== TG 22:6_38:6 ==

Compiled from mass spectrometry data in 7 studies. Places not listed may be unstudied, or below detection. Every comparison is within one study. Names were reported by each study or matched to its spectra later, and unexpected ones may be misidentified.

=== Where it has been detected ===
blood plasma (Homo sapiens) [2 studies]
liver (Mus musculus) [2 studies]
A549 cells (Homo sapiens) [1 study]
liver tumor (Mus musculus) [1 study]

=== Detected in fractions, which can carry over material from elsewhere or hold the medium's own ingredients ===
SH-SY5Y cells, endolysosomes (Homo sapiens) [1 study]

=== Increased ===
human A549 lung cancer cells with doxycycline-inducible NRF2 shRNA and rescue construct; doxycycline vs no doxycycline, luciferase construct: 1.7-fold (n=4)
bone marrow-derived macrophages from male C57BL/6J mice; TLR3 ligand (48 h) vs no ligand, both preloaded with acetylated LDL: 3.7-fold (n=4)
bone marrow-derived macrophages from male C57BL/6J mice; TLR4 ligand (48 h) vs no ligand, both preloaded with acetylated LDL: 9.4-fold (n=4)
bone marrow-derived macrophages from male C57BL/6J mice; TLR7 ligand (48 h) vs no ligand, both preloaded with acetylated LDL: 6.9-fold (n=4)
liver of adult male C57BL/6N mice; high fat diet vs control diet, both PBS injected: 12-fold (n=4)

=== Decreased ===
human A549 lung cancer cells with doxycycline-inducible NRF2 shRNA and rescue construct; NRF2 Neh4,5 mutant vs luciferase construct, both with doxycycline: 1.9-fold (n=4)